== Dmel\CG9917 FI17510p1 in Drosophila melanogaster [Q9VXH7] ==

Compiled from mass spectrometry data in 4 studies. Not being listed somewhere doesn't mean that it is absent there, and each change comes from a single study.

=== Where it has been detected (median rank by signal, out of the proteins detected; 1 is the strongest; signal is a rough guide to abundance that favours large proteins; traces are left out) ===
• prepupa	no. 1800 of 6900 (1 study)
• head	no. 2200 of 5100 (2 studies, 1500 to 2900)
• larva	no. 2800 of 5100 (2 studies, 2400 to 3200)

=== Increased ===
• whole third instar Drosophila melanogaster larvae | POLγ exonuclease-deficient mtDNA mutator vs tamas wild-type control | 1.8-fold (n=4)

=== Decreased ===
• whole third instar Drosophila melanogaster larvae | heterozygous atg2 mutation vs mtDNA mutator alone | 2-fold (n=4)
• whole third instar Drosophila melanogaster larvae | heterozygous dilp1 mutation vs mtDNA mutator alone | 2.1-fold (n=4)
• whole third instar Drosophila melanogaster larvae | heterozygous tim14 mutation vs mtDNA mutator alone | 2.7-fold (n=4)